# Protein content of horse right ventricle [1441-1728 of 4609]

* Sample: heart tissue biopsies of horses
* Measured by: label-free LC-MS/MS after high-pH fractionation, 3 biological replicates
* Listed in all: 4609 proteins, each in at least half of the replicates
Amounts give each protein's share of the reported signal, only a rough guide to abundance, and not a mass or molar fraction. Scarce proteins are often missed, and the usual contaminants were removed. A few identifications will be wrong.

| rank | gene | protein name | abundance (ppm) | found in |
| --- | --- | --- | --- | --- |
| 1441 | IAH1 | isoamyl acetate-hydrolyzing esterase 1 homolog (S. cerevisiae) | 64 | 3/3 |
| 1442 | GRB2 | Uncharacterized protein | 64 | 3/3 |
| 1443 | CTNND1 | catenin (cadherin-associated protein), delta 1 | 63 | 3/3 |
| 1444 | NT5DC1 | 5-nucleotidase domain containing 1 | 63 | 3/3 |
| 1445 | ROCK2 | Rho-associated, coiled-coil containing protein kinase 2 | 63 | 3/3 |
| 1446 | NDUFA1 | NADH dehydrogenase (ubiquinone) 1 alpha subcomplex, 1, 7.5kDa | 63 | 3/3 |
| 1447 | AFDN | myeloid/lymphoid or mixed-lineage leukemia (trithorax homolog, Drosophila) | 63 | 3/3 |
| 1448 | GGH | gamma-glutamyl hydrolase (conjugase, folylpolygammaglutamyl hydrolase) | 63 | 2/3 |
| 1449 | SCAMP1 | secretory carrier membrane protein 1 | 63 | 3/3 |
| 1450 | PLN | phospholamban | 63 | 3/3 |
| 1451 | TESC | tescalcin | 63 | 3/3 |
| 1452 | HSPA12B | heat shock 70kD protein 12B | 63 | 3/3 |
| 1453 | MRPS23 | mitochondrial ribosomal protein S23 | 63 | 3/3 |
| 1454 | MPP1 | membrane protein, palmitoylated 1, 55kDa | 63 | 3/3 |
| 1455 | RCN1 | reticulocalbin 1, EF-hand calcium binding domain | 63 | 3/3 |
| 1456 | ENSECAG00000010711 | Uncharacterized protein | 63 | 3/3 |
| 1457 | RRBP1 | ribosome binding protein 1 | 63 | 3/3 |
| 1458 | TARS | threonyl-tRNA synthetase | 63 | 3/3 |
| 1459 | GCSH | glycine cleavage system protein H (aminomethyl carrier) | 63 | 3/3 |
| 1460 | MRPS5 | mitochondrial ribosomal protein S5 | 62 | 3/3 |
| 1461 | BCS1L | BC1 (ubiquinol-cytochrome c reductase) synthesis-like | 62 | 3/3 |
| 1462 | EIF3L | eukaryotic translation initiation factor 3, subunit L | 62 | 3/3 |
| 1463 | GLS2 | glutaminase 2 (liver, mitochondrial) | 62 | 3/3 |
| 1464 | SERPINA3 | Uncharacterized protein | 62 | 3/3 |
| 1465 | LAMTOR3 | late endosomal/lysosomal adaptor, MAPK and MTOR activator 3 | 62 | 3/3 |
| 1466 | GNG5 | guanine nucleotide binding protein (G protein), gamma 5 | 62 | 3/3 |
| 1467 | LYRM7 | LYR motif containing 7 | 62 | 3/3 |
| 1468 | TIMM50 | translocase of inner mitochondrial membrane 50 homolog (S. cerevisiae) | 62 | 3/3 |
| 1469 | RAB18 | Uncharacterized protein | 62 | 3/3 |
| 1470 | VPS26A | Uncharacterized protein | 62 | 3/3 |
| 1471 | TMLHE | trimethyllysine hydroxylase, epsilon | 61 | 3/3 |
| 1472 | PSME1 | proteasome (prosome, macropain) activator subunit 1 (PA28 alpha) | 61 | 3/3 |
| 1473 | RALA | v-ral simian leukemia viral oncogene homolog A (ras related) | 61 | 3/3 |
| 1474 | GSPT1 | G1 to S phase transition 1 | 61 | 3/3 |
| 1475 | SEMA3C | sema domain, immunoglobulin domain (Ig), short basic domain, secreted, (semaphorin) 3C | 61 | 3/3 |
| 1476 | STOM | stomatin | 61 | 3/3 |
| 1477 | PITHD1 | PITH (C-terminal proteasome-interacting domain of thioredoxin-like) domain containing 1 | 61 | 3/3 |
| 1478 | AAK1 | AP2 associated kinase 1 | 61 | 3/3 |
| 1479 | PARP1 | poly (ADP-ribose) polymerase 1 | 61 | 3/3 |
| 1480 | EIF3G | eukaryotic translation initiation factor 3, subunit G | 61 | 3/3 |
| 1481 | MIEN1 | migration and invasion enhancer 1 | 61 | 3/3 |
| 1482 | GNG7 | guanine nucleotide binding protein (G protein), gamma 7 | 61 | 3/3 |
| 1483 | UBA6 | ubiquitin-like modifier activating enzyme 6 | 61 | 3/3 |
| 1484 | AP2A1 | adaptor-related protein complex 2, alpha 1 subunit | 61 | 3/3 |
| 1485 | RBM3 | RNA binding motif (RNP1, RRM) protein 3 | 61 | 3/3 |
| 1486 | ARHGAP1 | Rho GTPase activating protein 1 | 61 | 3/3 |
| 1487 | DST | dystonin | 61 | 3/3 |
| 1488 | HOMER1 | homer homolog 1 (Drosophila) | 61 | 3/3 |
| 1489 | KYAT3 | cysteine conjugate-beta lyase 2 | 61 | 3/3 |
| 1490 | CXADR | Uncharacterized protein | 61 | 3/3 |
| 1491 | USP47 | ubiquitin specific peptidase 47 | 60 | 3/3 |
| 1492 | WASHC3 | coiled-coil domain containing 53 | 60 | 3/3 |
| 1493 | THTPA | thiamine triphosphatase | 60 | 3/3 |
| 1494 | VPS13C | Uncharacterized protein | 60 | 3/3 |
| 1495 | ASS1 | argininosuccinate synthase 1 | 60 | 3/3 |
| 1496 | PSMD10 | Uncharacterized protein | 60 | 3/3 |
| 1497 | RRAS2 | related RAS viral (r-ras) oncogene homolog 2 | 60 | 3/3 |
| 1498 | YKT6 | YKT6 v-SNARE homolog (S. cerevisiae) | 60 | 3/3 |
| 1499 | USP9X | ubiquitin specific peptidase 9, X-linked | 59 | 3/3 |
| 1500 | HDDC3 | HD domain containing 3 | 59 | 3/3 |
| 1501 | RNF123 | ring finger protein 123 | 59 | 3/3 |
| 1502 | PAFAH1B2 | Platelet-activating factor acetylhydrolase I subunit beta-like protein | 59 | 3/3 |
| 1503 | BPGM | 2,3-bisphosphoglycerate mutase | 59 | 3/3 |
| 1504 | ARL8B | ADP-ribosylation factor-like 8B | 59 | 3/3 |
| 1505 | TATDN1 | TatD DNase domain containing 1 | 59 | 3/3 |
| 1506 | XPNPEP3 | X-prolyl aminopeptidase (aminopeptidase P) 3, putative | 59 | 3/3 |
| 1507 | VPS25 | vacuolar protein sorting 25 homolog (S. cerevisiae) | 59 | 3/3 |
| 1508 | CA14 | carbonic anhydrase XIV | 59 | 3/3 |
| 1509 | WDR82 | WD repeat domain 82 | 59 | 3/3 |
| 1510 | ASPN | asporin | 59 | 3/3 |
| 1511 | SH3GLB1 | SH3-domain GRB2-like endophilin B1 | 59 | 3/3 |
| 1512 | VASP | vasodilator-stimulated phosphoprotein | 59 | 3/3 |
| 1513 | ABCE1 | ATP-binding cassette, sub-family E (OABP), member 1 | 59 | 3/3 |
| 1514 | SSB | Lupus La protein-like protein | 59 | 3/3 |
| 1515 | PACSIN2 | protein kinase C and casein kinase substrate in neurons 2 | 59 | 3/3 |
| 1516 | EDF1 | endothelial differentiation-related factor 1 | 59 | 3/3 |
| 1517 | NQO2 | NAD(P)H dehydrogenase, quinone 2 | 58 | 3/3 |
| 1518 | STX4 | syntaxin 4 | 58 | 3/3 |
| 1519 | ABHD16A | abhydrolase domain containing 16A | 58 | 3/3 |
| 1520 | STRN | striatin, calmodulin binding protein | 58 | 3/3 |
| 1521 | MSRB2 | methionine sulfoxide reductase B2 | 58 | 3/3 |
| 1522 | PAM16 | presequence translocase-associated motor 16 homolog (S. cerevisiae) | 58 | 3/3 |
| 1523 | PSMD8 | proteasome (prosome, macropain) 26S subunit, non-ATPase, 8 | 58 | 3/3 |
| 1524 | PKP2 | plakophilin 2 | 58 | 3/3 |
| 1525 | VARS | valyl-tRNA synthetase | 58 | 3/3 |
| 1526 | HERC4 | HECT and RLD domain containing E3 ubiquitin protein ligase 4 | 58 | 3/3 |
| 1527 | COASY | CoA synthase | 58 | 3/3 |
| 1528 | DYNC1I1 | dynein, cytoplasmic 1, intermediate chain 1 | 58 | 3/3 |
| 1529 | DNAJA3 | DnaJ (Hsp40) homolog, subfamily A, member 3 | 58 | 3/3 |
| 1530 | GLS | glutaminase | 58 | 3/3 |
| 1531 | CA4 | carbonic anhydrase IV | 57 | 3/3 |
| 1532 | EIF2S2 | Eukaryotic translation initiation factor 2 subunit 2-like protein | 57 | 3/3 |
| 1533 | UBXN4 | UBX domain protein 4 | 57 | 3/3 |
| 1534 | MT-ND4 | NADH-ubiquinone oxidoreductase chain 4 | 57 | 3/3 |
| 1535 | APEX1 | APEX nuclease (multifunctional DNA repair enzyme) 1 | 57 | 3/3 |
| 1536 | LMO7 | LIM domain 7 | 57 | 3/3 |
| 1537 | RPS24 | ribosomal protein S24 | 57 | 3/3 |
| 1538 | EIF3D | eukaryotic translation initiation factor 3, subunit D | 57 | 3/3 |
| 1539 | SRSF7 | serine/arginine-rich splicing factor 7 | 57 | 3/3 |
| 1540 | NPR3 | natriuretic peptide receptor 3 | 57 | 3/3 |
| 1541 | ISCA2 | iron-sulfur cluster assembly 2 | 57 | 3/3 |
| 1542 | GMPR | guanosine monophosphate reductase | 57 | 3/3 |
| 1543 | AHSA1 | AHA1, activator of heat shock 90kDa protein ATPase homolog 1 (yeast) | 57 | 3/3 |
| 1544 | ARMC1 | Armadillo repeat-containing protein 1 | 56 | 3/3 |
| 1545 | CISD2 | CDGSH iron sulfur domain 2 | 56 | 3/3 |
| 1546 | WFS1 | Wolfram syndrome 1 (wolframin) | 56 | 3/3 |
| 1547 | STX7 | syntaxin 7 | 56 | 3/3 |
| 1548 | MFN1 | mitofusin 1 | 56 | 3/3 |
| 1549 | TOM1 | target of myb1 (chicken) | 56 | 3/3 |
| 1550 | ENSECAG00000023017 | Uncharacterized protein | 56 | 3/3 |
| 1551 | TIPRL | TOR signaling pathway regulator | 56 | 3/3 |
| 1552 | DDX6 | DEAD (Asp-Glu-Ala-Asp) box helicase 6 | 56 | 3/3 |
| 1553 | MGEA5 | meningioma expressed antigen 5 (hyaluronidase) | 56 | 3/3 |
| 1554 | PRKRA | protein kinase, interferon-inducible double stranded RNA dependent activator | 56 | 3/3 |
| 1555 | NUCKS1 | nuclear casein kinase and cyclin-dependent kinase substrate 1 | 56 | 3/3 |
| 1556 | VTA1 | vesicle (multivesicular body) trafficking 1 | 56 | 3/3 |
| 1557 | MTPN | myotrophin | 56 | 3/3 |
| 1558 | NID2 | nidogen 2 (osteonidogen) | 56 | 3/3 |
| 1559 | HEBP2 | heme binding protein 2 | 56 | 3/3 |
| 1560 | XPO1 | exportin 1 | 56 | 3/3 |
| 1561 | FAM120A | family with sequence similarity 120A | 56 | 3/3 |
| 1562 | NDUFAF3 | NADH dehydrogenase (ubiquinone) complex I, assembly factor 3 | 56 | 3/3 |
| 1563 | RPS23 | ribosomal protein S23 | 56 | 3/3 |
| 1564 | INPP4B | inositol polyphosphate-4-phosphatase, type II, 105kDa | 55 | 3/3 |
| 1565 | GPHN | gephyrin | 55 | 3/3 |
| 1566 | APP | amyloid beta (A4) precursor protein | 55 | 3/3 |
| 1567 | TRIOBP | TRIO and F-actin binding protein | 55 | 3/3 |
| 1568 | ENOPH1 | enolase-phosphatase 1 | 55 | 3/3 |
| 1569 | PSPH | phosphoserine phosphatase | 55 | 3/3 |
| 1570 | FAM185A | family with sequence similarity 185, member A | 55 | 3/3 |
| 1571 | CYB5R1 | cytochrome b5 reductase 1 | 55 | 3/3 |
| 1572 | DDI2 | DNA-damage inducible 1 homolog 2 (S. cerevisiae) | 55 | 3/3 |
| 1573 | TRAK1 | trafficking protein, kinesin binding 1 | 55 | 3/3 |
| 1574 | HYI | hydroxypyruvate isomerase (putative) | 55 | 3/3 |
| 1575 | PACS1 | phosphofurin acidic cluster sorting protein 1 | 55 | 3/3 |
| 1576 | SERPINH1 | serpin peptidase inhibitor, clade H (heat shock protein 47), member 1, (collagen binding protein 1) | 55 | 3/3 |
| 1577 | IDE | insulin-degrading enzyme | 55 | 3/3 |
| 1578 | PGAM5 | phosphoglycerate mutase family member 5 | 55 | 3/3 |
| 1579 | SELENOW | Equus caballus selenoprotein W, 1 (SEPW1), mRNA. | 55 | 3/3 |
| 1580 | PABPC3 | poly(A) binding protein, cytoplasmic 1 | 54 | 3/3 |
| 1581 | SORD | sorbitol dehydrogenase | 54 | 3/3 |
| 1582 | AP2M1 | adaptor-related protein complex 2, mu 1 subunit | 54 | 3/3 |
| 1583 | PTRH2 | peptidyl-tRNA hydrolase 2 | 54 | 3/3 |
| 1584 | ENSECAG00000021750 | Uncharacterized protein | 54 | 3/3 |
| 1585 | TRIAP1 | TP53-regulated inhibitor of apoptosis 1-like protein | 54 | 3/3 |
| 1586 | BTF3L4 | Transcription factor BTF3-like protein 4-like protein | 54 | 3/3 |
| 1587 | ARPC5L | actin related protein 2/3 complex, subunit 5-like | 54 | 3/3 |
| 1588 | FAM129B | family with sequence similarity 129, member B | 54 | 3/3 |
| 1589 | CAPRIN1 | cell cycle associated protein 1 | 54 | 3/3 |
| 1590 | DDO | D-aspartate oxidase | 54 | 3/3 |
| 1591 | GSTA3 | Uncharacterized protein | 54 | 3/3 |
| 1592 | COL12A1 | collagen, type XII, alpha 1 | 54 | 3/3 |
| 1593 | COPG1 | coatomer protein complex, subunit gamma 1 | 54 | 3/3 |
| 1594 | EIF3E | Eukaryotic translation initiation factor 3 subunit E | 54 | 3/3 |
| 1595 | BAG2 | BCL2-associated athanogene 2 | 54 | 3/3 |
| 1596 | UBE3A | ubiquitin protein ligase E3A | 54 | 3/3 |
| 1597 | GOLGA4 | golgin A4 | 54 | 3/3 |
| 1598 | NBAS | neuroblastoma amplified sequence | 54 | 3/3 |
| 1599 | SUMO2 | small ubiquitin-like modifier 4 | 54 | 3/3 |
| 1600 | ASL | Uncharacterized protein | 54 | 3/3 |
| 1601 | EIF3J | eukaryotic translation initiation factor 3, subunit J | 54 | 3/3 |
| 1602 | SNRPD1 | small nuclear ribonucleoprotein D1 polypeptide 16kDa | 53 | 3/3 |
| 1603 | AKAP1 | A kinase (PRKA) anchor protein 1 | 53 | 3/3 |
| 1604 | PTPN23 | protein tyrosine phosphatase, non-receptor type 23 | 53 | 3/3 |
| 1605 | YARS2 | tyrosyl-tRNA synthetase 2, mitochondrial | 53 | 3/3 |
| 1606 | NEDD8 | neural precursor cell expressed, developmentally down-regulated 8 | 53 | 3/3 |
| 1607 | TBCB | tubulin folding cofactor B | 53 | 3/3 |
| 1608 | PDE1C | phosphodiesterase 1C, calmodulin-dependent 70kDa | 53 | 3/3 |
| 1609 | GSTT1 | Uncharacterized protein | 53 | 3/3 |
| 1610 | CUL4A | Uncharacterized protein | 53 | 3/3 |
| 1611 | DIAPH1 | diaphanous-related formin 1 | 53 | 3/3 |
| 1612 | ART4 | ADP-ribosyltransferase 4 (Dombrock blood group) | 53 | 3/3 |
| 1613 | RPS26 | Equus caballus ribosomal protein S26 (RPS26), mRNA. | 52 | 3/3 |
| 1614 | MRPS26 | mitochondrial ribosomal protein S26 | 52 | 3/3 |
| 1615 | PTCD3 | pentatricopeptide repeat domain 3 | 52 | 3/3 |
| 1616 | ACTB | Equus caballus actin, beta (ACTB), mRNA. | 52 | 3/3 |
| 1617 | ARPC4 | actin related protein 2/3 complex, subunit 4, 20kDa | 52 | 3/3 |
| 1618 | PXN | paxillin | 52 | 3/3 |
| 1619 | AP2A2 | adaptor-related protein complex 2, alpha 2 subunit | 52 | 3/3 |
| 1620 | DLG1 | discs, large homolog 1 (Drosophila) | 52 | 3/3 |
| 1621 | TMOD1 | tropomodulin 1 | 52 | 3/3 |
| 1622 | MGLL | monoglyceride lipase | 52 | 3/3 |
| 1623 | PFDN6 | prefoldin subunit 6 | 52 | 3/3 |
| 1624 | WARS2 | tryptophanyl tRNA synthetase 2, mitochondrial | 52 | 3/3 |
| 1625 | NAGK | N-acetylglucosamine kinase | 52 | 3/3 |
| 1626 | SF3A1 | splicing factor 3a, subunit 1, 120kDa | 52 | 3/3 |
| 1627 | EIF2A | eukaryotic translation initiation factor 2A, 65kDa | 51 | 3/3 |
| 1628 | SRP54 | signal recognition particle 54kDa | 51 | 3/3 |
| 1629 | MRPS7 | mitochondrial ribosomal protein S7 | 51 | 3/3 |
| 1630 | OPTN | optineurin | 51 | 3/3 |
| 1631 | LMAN2 | lectin, mannose-binding 2 | 51 | 3/3 |
| 1632 | DDX3X | DEAD (Asp-Glu-Ala-Asp) box helicase 3, X-linked | 51 | 3/3 |
| 1633 | DHODH | dihydroorotate dehydrogenase (quinone) | 51 | 3/3 |
| 1634 | SHMT2 | serine hydroxymethyltransferase 2 (mitochondrial) | 51 | 3/3 |
| 1635 | PSME2 | proteasome (prosome, macropain) activator subunit 2 (PA28 beta) | 51 | 3/3 |
| 1636 | SYNRG | synergin, gamma | 51 | 3/3 |
| 1637 | SH3BGRL3 | Equus caballus SH3 domain binding glutamic acid-rich protein like 3 (SH3BGRL3), mRNA. | 51 | 3/3 |
| 1638 | CSPG4 | chondroitin sulfate proteoglycan 4 | 51 | 3/3 |
| 1639 | SPAG9 | sperm associated antigen 9 | 50 | 3/3 |
| 1640 | POFUT1 | protein O-fucosyltransferase 1 | 50 | 3/3 |
| 1641 | TSG101 | tumor susceptibility 101 | 50 | 3/3 |
| 1642 | HMBS | hydroxymethylbilane synthase | 50 | 3/3 |
| 1643 | CARHSP1 | calcium regulated heat stable protein 1, 24kDa | 50 | 3/3 |
| 1644 | ENSECAG00000008349 | Uncharacterized protein | 50 | 3/3 |
| 1645 | IST1 | increased sodium tolerance 1 homolog (yeast) | 50 | 3/3 |
| 1646 | CACNA1C | calcium channel, voltage-dependent, L type, alpha 1C subunit | 50 | 3/3 |
| 1647 | OXA1L | oxidase (cytochrome c) assembly 1-like | 50 | 3/3 |
| 1648 | CUL3 | cullin 3 | 50 | 3/3 |
| 1649 | BAG6 | BCL2-associated athanogene 6 | 50 | 3/3 |
| 1650 | EIF4E | eukaryotic translation initiation factor 4E | 50 | 3/3 |
| 1651 | IGHE | immunoglobulin heavy constant epsilon | 50 | 3/3 |
| 1652 | GIGYF2 | GRB10 interacting GYF protein 2 | 50 | 3/3 |
| 1653 | TSNAX | Uncharacterized protein | 50 | 3/3 |
| 1654 | SPART | Uncharacterized protein | 49 | 3/3 |
| 1655 | COMTD1 | catechol-O-methyltransferase domain containing 1 | 49 | 3/3 |
| 1656 | EIF5B | Uncharacterized protein | 49 | 3/3 |
| 1657 | OGT | Uncharacterized protein | 49 | 3/3 |
| 1658 | CAPZA2 | F-actin-capping protein subunit alpha-2 | 49 | 3/3 |
| 1659 | GAA | glucosidase, alpha | 49 | 3/3 |
| 1660 | ITIH5 | inter-alpha-trypsin inhibitor heavy chain family, member 5 | 49 | 3/3 |
| 1661 | CCDC90B | coiled-coil domain containing 90B | 49 | 3/3 |
| 1662 | CCAR2 | cell cycle and apoptosis regulator 2 | 49 | 3/3 |
| 1663 | CPB2 | carboxypeptidase B2 (plasma) | 49 | 3/3 |
| 1664 | AGO2 | argonaute RISC catalytic component 2 | 49 | 3/3 |
| 1665 | TSN | translin | 49 | 3/3 |
| 1666 | CSDC2 | cold shock domain containing C2, RNA binding | 49 | 3/3 |
| 1667 | ENSECAG00000012046 | Uncharacterized protein | 49 | 3/3 |
| 1668 | AKT1 | v-akt murine thymoma viral oncogene homolog 1 | 48 | 3/3 |
| 1669 | MRPL9 | mitochondrial ribosomal protein L9 | 48 | 3/3 |
| 1670 | ENSECAG00000001878 | Uncharacterized protein | 48 | 3/3 |
| 1671 | NIT1 | nitrilase 1 | 48 | 3/3 |
| 1672 | CCDC22 | coiled-coil domain containing 22 | 48 | 3/3 |
| 1673 | SCRN1 | secernin 1 | 48 | 3/3 |
| 1674 | SF3B1 | splicing factor 3b, subunit 1, 155kDa | 48 | 3/3 |
| 1675 | HOOK3 | hook microtubule-tethering protein 3 | 48 | 3/3 |
| 1676 | BSG | Equus caballus basigin (Ok blood group) (BSG), mRNA. | 48 | 3/3 |
| 1677 | ENSECAG00000003398 | myristoylated alanine-rich protein kinase C substrate | 48 | 3/3 |
| 1678 | FSD2 | fibronectin type III and SPRY domain containing 2 | 48 | 3/3 |
| 1679 | TRIM55 | tripartite motif containing 55 | 48 | 3/3 |
| 1680 | TACC1 | transforming, acidic coiled-coil containing protein 1 | 48 | 3/3 |
| 1681 | CD151 | CD151 molecule (Raph blood group) | 48 | 3/3 |
| 1682 | MTIF2 | mitochondrial translational initiation factor 2 | 48 | 3/3 |
| 1683 | ENSECAG00000000680 | Uncharacterized protein | 48 | 3/3 |
| 1684 | STRN3 | striatin, calmodulin binding protein 3 | 48 | 3/3 |
| 1685 | UBQLN1 | ubiquilin 1 | 48 | 3/3 |
| 1686 | EHHADH | enoyl-CoA, hydratase/3-hydroxyacyl CoA dehydrogenase | 48 | 3/3 |
| 1687 | PDLIM4 | PDZ and LIM domain 4 | 47 | 3/3 |
| 1688 | PDXK | pyridoxal (pyridoxine, vitamin B6) kinase | 47 | 3/3 |
| 1689 | ACAA1 | acetyl-CoA acyltransferase 1 | 47 | 3/3 |
| 1690 | MRPS15 | mitochondrial ribosomal protein S15 | 47 | 3/3 |
| 1691 | MYCBP | Uncharacterized protein | 47 | 3/3 |
| 1692 | TIMM10 | translocase of inner mitochondrial membrane 10 homolog (yeast) | 47 | 3/3 |
| 1693 | PRPF8 | pre-mRNA processing factor 8 | 47 | 3/3 |
| 1694 | MEMO1 | mediator of cell motility 1 | 47 | 3/3 |
| 1695 | STXBP1 | syntaxin binding protein 1 | 47 | 3/3 |
| 1696 | CUL1 | cullin 1 | 47 | 3/3 |
| 1697 | SLC27A1 | solute carrier family 27 (fatty acid transporter), member 1 | 47 | 3/3 |
| 1698 | PDP1 | pyruvate dehyrogenase phosphatase catalytic subunit 1 | 47 | 3/3 |
| 1699 | UFD1 | ubiquitin fusion degradation 1 like (yeast) | 47 | 3/3 |
| 1700 | AKAP9 | Uncharacterized protein | 47 | 3/3 |
| 1701 | CACYBP | Uncharacterized protein | 47 | 3/3 |
| 1702 | STXBP3 | syntaxin binding protein 3 | 47 | 3/3 |
| 1703 | LYPLA2 | lysophospholipase II | 47 | 3/3 |
| 1704 | SF3B2 | splicing factor 3b, subunit 2, 145kDa | 47 | 3/3 |
| 1705 | MAP2K4 | mitogen-activated protein kinase kinase 4 | 46 | 3/3 |
| 1706 | NDUFAF2 | NADH dehydrogenase (ubiquinone) complex I, assembly factor 2 | 46 | 3/3 |
| 1707 | PMM2 | phosphomannomutase 2 | 46 | 3/3 |
| 1708 | TMX2 | Thioredoxin-related transmembrane protein-like protein | 46 | 3/3 |
| 1709 | NUCB1 | nucleobindin 1 | 46 | 3/3 |
| 1710 | MOV10 | Mov10 RISC complex RNA helicase | 46 | 3/3 |
| 1711 | ENSECAG00000019318 | Uncharacterized protein | 46 | 3/3 |
| 1712 | MARS | methionyl-tRNA synthetase | 46 | 3/3 |
| 1713 | TIMM8B | translocase of inner mitochondrial membrane 8 homolog B (yeast) | 46 | 3/3 |
| 1714 | MSRB3 | methionine sulfoxide reductase B3 | 46 | 3/3 |
| 1715 | FBLN2 | fibulin 2 | 46 | 3/3 |
| 1716 | USP7 | ubiquitin specific peptidase 7 (herpes virus-associated) | 46 | 3/3 |
| 1717 | SRP68 | signal recognition particle 68kDa | 46 | 3/3 |
| 1718 | C7 | complement component 7 | 46 | 3/3 |
| 1719 | S100A4 | S100 calcium binding protein A4 | 46 | 3/3 |
| 1720 | PECAM1 | platelet/endothelial cell adhesion molecule 1 | 46 | 3/3 |
| 1721 | PSMF1 | proteasome (prosome, macropain) inhibitor subunit 1 (PI31) | 46 | 3/3 |
| 1722 | ENSECAG00000023250 | Uncharacterized protein | 46 | 3/3 |
| 1723 | ASPSCR1 | alveolar soft part sarcoma chromosome region, candidate 1 | 46 | 3/3 |
| 1724 | TPPP | tubulin polymerization promoting protein | 45 | 3/3 |
| 1725 | ENSECAG00000019654 | Uncharacterized protein | 45 | 3/3 |
| 1726 | MRPL39 | mitochondrial ribosomal protein L39 | 45 | 3/3 |
| 1727 | ARHGAP10 | Rho GTPase activating protein 10 | 45 | 3/3 |
| 1728 | EPN1 | epsin 1 | 45 | 3/3 |